Title: Malate dehydrogenase, mitochondrial (Mdh2) in Mus musculus [P08249] (entries 1 to 225 of 676)

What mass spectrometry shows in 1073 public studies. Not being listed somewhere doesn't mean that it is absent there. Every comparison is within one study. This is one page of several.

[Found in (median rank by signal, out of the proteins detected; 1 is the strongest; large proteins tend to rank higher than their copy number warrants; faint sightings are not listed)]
- hepatoma cells | no. 6 of 8600 (1 study)
- Purkinje cells | no. 5 of 2600 (1 study)
- small intestine | no. 7 of 5200 (3 studies, 2 to 1100)
- Y1 cells | no. 8 of 3400 (1 study)
- left atrium | no. 11 of 5300 (2 studies, 5 to 17)
- olfactory bulb | no. 10 of 3600 (3 studies, 7 to 58)
- right atrium | no. 12 of 5500 (2 studies, 4 to 21)
- small intestine epithelium | no. 12 of 4200 (2 studies, 8 to 15)
- hippocampal CA pyramidal cell layer | no. 11 of 3800 (1 study)
- cortical cultures (Mus musculus with Human alphaherpesvirus 1) | no. 12 of 4100 (1 study)
- N9 microglia | no. 15 of 6300 (1 study)
- right ventricle | no. 14 of 4800 (4 studies, 8 to 18)
- astrocytes | no. 17 of 6800 (2 studies, 5 to 29)
- left ventricle | no. 14 of 4600 (7 studies, 3 to 15)
- brown adipose tissue | no. 13 of 3800 (12 studies, middle half 11 to 19)
- cultured hippocampal neurons | no. 14 of 4400 (1 study)
- primary neurons | no. 15 of 5000 (2 studies, 11 to 19)
- GT1-7 cells | no. 13 of 3700 (1 study)
- mini-oocytes | no. 17 of 6000 (1 study)
- cardiac outflow tract | no. 19 of 6200 (1 study)
- mixed forebrain culture | no. 14 of 3300 (1 study)
- brain endothelial cells | no. 14 of 3100 (7 studies, 6 to 68)
- bEnd.3 cells | no. 18 of 5300 (2 studies, 10 to 27)
- MH22a cells | no. 21 of 6300 (1 study)
- heart left ventricle | no. 14 of 2500 (8 studies, middle half 10 to 17)
- intestinal epithelial cells | no. 23 of 7300 (1 study)
- heart | no. 16 of 3300 (40 studies, middle half 10 to 24)
- spermatogonia | no. 21 of 5900 (2 studies)
- mIMCD-3 cells | no. 20 of 5100 (2 studies, 10 to 30)
- Hoxb8 progenitor cells | no. 20 of 4800 (1 study)
- nucleus accumbens | no. 12 of 1700 (4 studies, 2 to 21)
- kidney medullary cells | no. 20 of 4200 (1 study)
- adipose tissue | no. 25 of 6500 (1 study)
- midbrain | no. 23 of 5100 (1 study)
- primary myoblasts | no. 23 of 5000 (2 studies, 17 to 29)
- MIN6 cells | no. 25 of 5600 (2 studies, 15 to 35)
- kidney | no. 23 of 4600 (29 studies, middle half 14 to 32)
- osteoclasts | no. 20 of 3400 (1 study)
- hippocampal graft (Homo sapiens with Mus musculus) | no. 30 of 7600 (1 study)
- Neuro-2a cells | no. 25 of 5200 (4 studies, 9 to 29)
- striatum | no. 24 of 4700 (11 studies, middle half 20 to 34)
- heart infarct border zone | no. 19 of 2900 (1 study)
- cardiomyocytes | no. 14 of 1600 (4 studies, 4 to 18)
- C2C12 myotubes | no. 22 of 3700 (4 studies, 9 to 38)
- hippocampus | no. 22 of 4000 (50 studies, middle half 15 to 41)
- C2C12 cells | no. 25 of 4900 (3 studies, 20 to 60)
- soleus muscle | no. 19 of 2700 (9 studies, middle half 15 to 33)
- cortico-hippocampal neurons | no. 24 of 3800 (1 study)
- dentate gyrus granule cell layer | no. 24 of 3700 (1 study)
- colon epithelial cells | no. 27 of 4700 (5 studies, 15 to 82)
- prefrontal cortex | no. 30 of 5600 (4 studies, 20 to 33)
- corpus callosum | no. 28 of 5100 (2 studies, 16 to 41)
- hypothalamus | no. 25 of 3900 (9 studies, middle half 21 to 33)
- kidney (Mus musculus with Mouse kidney parvovirus) | no. 19 of 2100 (1 study)
- motor cortex | no. 19 of 2100 (1 study)
- hippocampal neurons | no. 36 of 7300 (2 studies, 12 to 60)
- neuroblastoma tumor | no. 38 of 8200 (2 studies, 28 to 49)
- cancer-associated fibroblasts | no. 32 of 5500 (1 study)
- cortex | no. 22 of 2500 (5 studies, 15 to 52)
- subcutaneous adipose tissue | no. 34 of 6200 (2 studies, 33 to 36)
- muscle-tendon junction | no. 26 of 3400 (1 study)
- gonadal adipose tissue | no. 36 of 6400 (1 study)
- thalamus | no. 32 of 5200 (2 studies, 24 to 41)
- stomach | no. 40 of 7700 (3 studies, 27 to 62)
- pancreatic islets | no. 34 of 5500 (7 studies, 2 to 100)
- jejunum | no. 32 of 4500 (4 studies, 19 to 59)
- preCFU-E bone marrow progenitors | no. 32 of 4400 (1 study)
- gastric epithelial cells | no. 32 of 4400 (1 study)
- brain | no. 32 of 4300 (47 studies, middle half 19 to 48)
- kidney tubules | no. 38 of 6100 (2 studies, 31 to 45)
- visceral adipose tissue | no. 39 of 6300 (2 studies, 38 to 40)
- cerebral cortex | no. 33 of 4400 (16 studies, middle half 18 to 46)
- MutuDC cells | no. 40 of 6400 (1 study)
- large intestine | no. 43 of 7300 (1 study)
- embryonic cerebral cortex | no. 40 of 6200 (2 studies, 32 to 48)
- NCU10K cells | no. 31 of 3600 (1 study)
- medial forebrain bundle | no. 20 of 1500 (1 study)
- brainstem | no. 30 of 3300 (1 study)
- CT26 cells | no. 24 of 2100 (1 study)
- cerebellum | no. 31 of 3500 (12 studies, middle half 20 to 39)
- spinal cord | no. 30 of 3300 (6 studies, 17 to 44)
- glomeruli | no. 52 of 9700 (1 study)
- intestine | no. 41 of 6000 (4 studies, 5 to 170)
- spermatocytes | no. 45 of 7000 (1 study)
- sperm | no. 35 of 4200 (3 studies, 26 to 36)
- submandibular gland | no. 34 of 3900 (1 study)
- fetal liver HSPCs | no. 34 of 3800 (1 study)
- preosteoclasts | no. 42 of 5600 (1 study)
- spleen B cells | no. 44 of 5900 (2 studies, 34 to 53)
- extensor digitorum longus muscle | no. 33 of 3400 (2 studies, 30 to 36)
- medial prefrontal cortex | no. 28 of 2400 (1 study)
- subcutaneous white adipose tissue | no. 45 of 6100 (3 studies, 37 to 59)
- ovary | no. 50 of 6900 (2 studies, 46 to 53)
- reprogrammed hepatocytes | no. 37 of 3800 (1 study)
- RAW264.7 cells (Mus musculus with Streptococcus suis) | no. 32 of 2800 (1 study)
- cerebral microvessels | no. 29 of 2300 (1 study)
- LM3 cells | no. 46 of 5800 (1 study)
- intestinal organoids | no. 41 of 4600 (3 studies, 22 to 46)
- lymph node fibroblastic reticular cells | no. 32 of 2800 (1 study)
- AML12 cells | no. 39 of 4100 (3 studies, 27 to 55)
- neural retina | no. 48 of 6200 (2 studies, 39 to 58)
- intestinal dendritic cells | no. 15 of 580 (1 study)
- colon crypt stem cells | no. 25 of 1600 (1 study)
- colon epithelium (Mus musculus with Citrobacter rodentium) | no. 51 of 6300 (1 study)
- ventral tegmental area | no. 37 of 3200 (1 study)
- caudate putamen | no. 25 of 1500 (1 study)
- diaphragm | no. 52 of 6100 (1 study)
- colon absorptive progenitor cells | no. 27 of 1600 (1 study)
- LSK hematopoietic stem and progenitor cells | no. 26 of 1500 (1 study)
- ileum (Mus musculus with Schistosoma mansoni) | no. 22 of 1100 (1 study)
- thymus | no. 60 of 7800 (3 studies, 19 to 64)
- ventral mesencephalon | no. 26 of 1500 (1 study)
- gonadal white adipocytes | no. 60 of 7600 (1 study)
- IMG microglial cells | no. 60 of 7700 (2 studies, 51 to 70)
- BV-2 cells | no. 54 of 6000 (5 studies, 30 to 86)
- colon enterocytes | no. 27 of 1500 (1 study)
- splenic red pulp macrophages | no. 56 of 6400 (1 study)
- lung adenocarcinoma cells | no. 52 of 5500 (1 study)
- skeletal muscle | no. 38 of 3000 (18 studies, middle half 32 to 49)
- liver-recruited macrophages | no. 48 of 4600 (1 study)
- rectus femoris muscle | no. 37 of 2700 (1 study)
- immortalized macrophages | no. 42 of 3400 (2 studies, 13 to 71)
- ear dermis | no. 32 of 2000 (1 study)
- muscle | no. 43 of 3500 (3 studies, 41 to 47)
- EpH4 cells | no. 31 of 1800 (1 study)
- Hoxb8-derived macrophages | no. 52 of 5100 (2 studies, 48 to 57)
- blastocyst | no. 48 of 4200 (5 studies, 25 to 74)
- cortical neurons | no. 52 of 4900 (9 studies, middle half 40 to 65)
- pancreatic beta cells | no. 39 of 2700 (2 studies, 29 to 49)
- retina | no. 42 of 3000 (16 studies, middle half 34 to 52)
- Pfa1 embryonic fibroblasts | no. 33 of 1900 (1 study)
- dorsal root ganglion | no. 67 of 7900 (3 studies, 22 to 72)
- blood progenitor cells | no. 69 of 8300 (1 study)
- hippocampal slice culture | no. 32 of 1800 (1 study)
- calvarial osteoblasts | no. 53 of 4800 (1 study)
- gastrocnemius muscle | no. 36 of 2300 (8 studies, middle half 33 to 42)
- activated B cells | no. 69 of 7800 (2 studies, 29 to 110)
- forebrain | no. 54 of 4700 (2 studies, 14 to 94)
- MEF cells | no. 57 of 5100 (1 study)
- preMegE bone marrow progenitors | no. 52 of 4200 (1 study)
- hematopoietic progenitor cells | no. 65 of 6600 (1 study)
- macrophages | no. 60 of 5500 (2 studies, 54 to 65)
- bone marrow pro/pre-B cells | no. 52 of 4200 (1 study)
- aortic root | no. 40 of 2400 (1 study)
- Hepa 1-6 cells | no. 64 of 6100 (2 studies, 34 to 93)
- T cells | no. 58 of 5100 (4 studies, 46 to 120)
- type II pneumocytes | no. 33 of 1600 (1 study)
- cytotoxic T cells | no. 67 of 6600 (5 studies, 61 to 80)
- distal colon | no. 64 of 6000 (1 study)
- colon (Mus musculus with Citrobacter rodentium) | no. 57 of 4700 (1 study)
- back skin dermis | no. 36 of 1900 (1 study)
- RAW264.7 cells | no. 58 of 4900 (5 studies, 49 to 110)
- spleen T cells | no. 48 of 3300 (1 study)
- lung fibroblasts | no. 70 of 7100 (1 study)
- colon secretory progenitor cells | no. 28 of 1100 (1 study)
- proximal colon | no. 65 of 5900 (1 study)
- fibroblasts | no. 68 of 6400 (2 studies, 32 to 100)
- lineage-negative bone marrow cells | no. 54 of 4000 (1 study)
- kidney glomerulus | no. 80 of 8800 (1 study)
- frontal cortex | no. 56 of 4200 (3 studies, 7 to 110)
- activated T cells | no. 41 of 2300 (1 study)
- Hoxb8-derived neutrophils | no. 54 of 3900 (1 study)
- cortical projection neurons | no. 33 of 1400 (1 study)
- kidney cortex | no. 36 of 1700 (2 studies, 24 to 49)
- circle of Willis | no. 56 of 4000 (1 study)
- intestinal juice | no. 17 of 360 (1 study)
- hepatocytes | no. 54 of 3600 (6 studies, 21 to 340)
- spinal cord neural stem cells | no. 66 of 5400 (1 study)
- tibialis anterior muscle | no. 40 of 1900 (4 studies, 38 to 76)
- reticulocytes | no. 42 of 2000 (1 study)
- dentate gyrus | no. 58 of 3800 (2 studies, 48 to 69)
- bone marrow-derived dendritic cells (Mus musculus with Murine coronavirus) | no. 48 of 2600 (1 study)
- Ba/F3 cells | no. 67 of 4900 (3 studies, 43 to 72)
- suprachiasmatic nucleus | no. 37 of 1500 (1 study)
- LLC cells | no. 71 of 5500 (1 study)
- triceps brachii muscle | no. 43 of 2000 (1 study)
- ML-1 cells | no. 81 of 7000 (1 study)
- quadriceps muscle | no. 54 of 3100 (3 studies, 43 to 55)
- activated splenocytes | no. 69 of 5000 (1 study)
- MPC3 cells | no. 49 of 2500 (1 study)
- cecum | no. 64 of 4200 (1 study)
- podocytes | no. 73 of 5500 (2 studies, 68 to 78)
- liver sinusoidal endothelial cells | no. 80 of 6500 (1 study)
- CD8+ T cells | no. 80 of 6500 (15 studies, middle half 67 to 120)
- naive CD8+ T cells | no. 68 of 4700 (2 studies, 52 to 85)
- splenic marginal zone B cells | no. 70 of 4900 (1 study)
- ileum | no. 40 of 1600 (3 studies, 24 to 55)
- marginal zone B cells | no. 71 of 4900 (1 study)
- glomerulus | no. 66 of 4200 (5 studies, 31 to 190)
- pulmonary artery smooth muscle cells | no. 48 of 2200 (1 study)
- spleen | no. 83 of 6600 (11 studies, middle half 60 to 93)
- colon | no. 60 of 3400 (11 studies, middle half 48 to 70)
- C2C12 myoblasts | no. 43 of 1700 (1 study)
- renal proximal tubule cells | no. 47 of 2000 (1 study)
- tenocytes | no. 82 of 6200 (1 study)
- NSC-34 cells | no. 83 of 6300 (1 study)
- NIH-3T3 cells | no. 67 of 4100 (10 studies, middle half 52 to 100)
- cortical neurons (Mus musculus with West Nile virus) | no. 73 of 4800 (1 study)
- late 1-cell embryo | no. 76 of 5200 (2 studies, 57 to 95)
- Renca cells | no. 32 of 920 (1 study)
- spinal cord stem cell cultures | no. 74 of 4900 (1 study)
- CLU177 cells | no. 68 of 4100 (1 study)
- 3T3-L1 adipocytes | no. 58 of 3000 (1 study)
- lung tumor | no. 76 of 5000 (2 studies, 72 to 79)
- CGR8 cells | no. 83 of 6000 (1 study)
- iKras PDAC cells | no. 77 of 5100 (1 study)
- muscle satellite cells | no. 56 of 2700 (1 study)
- mesangial cells | no. 64 of 3500 (1 study)
- γδT17 cells | no. 85 of 6100 (1 study)
- cone photoreceptors | no. 37 of 1100 (1 study)
- B cells | no. 86 of 6000 (3 studies, 40 to 180)
- sublingual gland | no. 69 of 3900 (1 study)
- KP-1 cells | no. 67 of 3600 (1 study)
- peritoneal macrophages | no. 92 of 6800 (1 study)
- Th17 cells | no. 76 of 4600 (2 studies, 34 to 120)
- B16 cells | no. 84 of 5600 (1 study)
- cortical thymic epithelial cells | no. 61 of 2900 (1 study)
- middle cerebral artery | no. 37 of 1100 (1 study)
- liver | no. 75 of 4300 (99 studies, middle half 52 to 110)
- late 2-cell embryo | no. 84 of 5200 (2 studies, 68 to 99)
- gastruloids | no. 82 of 5000 (1 study)
- germinal vesicle oocytes | no. 71 of 3800 (2 studies, 59 to 83)
- bone marrow neutrophils | no. 71 of 3700 (4 studies, 52 to 79)
- microglia | no. 87 of 5600 (10 studies, middle half 74 to 130)
- testis | no. 80 of 4800 (10 studies, middle half 62 to 130)